## Major core protein OPG136 precursor (OPG136), Vaccinia virus [P16715]

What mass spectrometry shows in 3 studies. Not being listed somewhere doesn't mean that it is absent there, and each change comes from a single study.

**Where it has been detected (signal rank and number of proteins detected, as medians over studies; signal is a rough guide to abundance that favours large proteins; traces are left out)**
HFFF-TERT fibroblasts (Homo sapiens with Vaccinia virus) [no. 12 of 7200 (1 study)]

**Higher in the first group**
vaccinia virus 4 h vs 18 h mock [human HFFF-TERT fibroblasts]: 1.9× (n=3)
vaccinia virus 6 h vs 18 h mock [human HFFF-TERT fibroblasts]: 3.5× (n=3)
vaccinia virus 8 h vs 18 h mock [human HFFF-TERT fibroblasts]: 9.5× (n=3)
vaccinia virus 12 h vs 18 h mock [human HFFF-TERT fibroblasts]: 23× (n=3); this study has 3 more such comparisons
vaccinia virus infection (18 h) vs mock [human HFFF-TERT fibroblasts, cell-surface glycoprotein enrichment]: 2.7× (n=2)
vvDD-IL15 vaccinia virus infection vs mock [human PANC-1 pancreatic carcinoma cells]: 7.1× (n=4)
vvDD-IL2 vaccinia virus infection vs mock [human PANC-1 pancreatic carcinoma cells]: 5.2× (n=4)

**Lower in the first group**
MG132 (from 2 h after infection) vs no MG132, in vaccinia virus infection at 12 h [human HFFF-TERT fibroblasts]: 3.6× (n=3)

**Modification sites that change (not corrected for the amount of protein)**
S153 phosphorylation (P16715): vvDD-IL2 vaccinia virus infection vs mock [human PANC-1 pancreatic carcinoma cells]: 2.5× higher (n=4)
S155 phosphorylation (P16715): vvDD-IL2 vaccinia virus infection vs mock [human PANC-1 pancreatic carcinoma cells]: 2.5× higher (n=4)
S615 phosphorylation (P16715): vvDD-IL2 vaccinia virus infection vs mock [human PANC-1 pancreatic carcinoma cells]: 1.4× higher (n=4)
S743 phosphorylation (P16715): vvDD-IL2 vaccinia virus infection vs mock [human PANC-1 pancreatic carcinoma cells]: 3.2× higher (n=4)
S748 phosphorylation (P16715): vvDD-IL2 vaccinia virus infection vs mock [human PANC-1 pancreatic carcinoma cells]: 2.7× higher (n=4)
S753 phosphorylation (P16715): vvDD-IL2 vaccinia virus infection vs mock [human PANC-1 pancreatic carcinoma cells]: 4.4× higher (n=4)
S763 phosphorylation (P16715): vvDD-IL2 vaccinia virus infection vs mock [human PANC-1 pancreatic carcinoma cells]: 3.6× higher (n=4)
S850 phosphorylation (P16715): vvDD-IL2 vaccinia virus infection vs mock [human PANC-1 pancreatic carcinoma cells]: 14× higher (n=4)
S887 phosphorylation (P16715): vvDD-IL2 vaccinia virus infection vs mock [human PANC-1 pancreatic carcinoma cells]: 1.7× higher (n=4)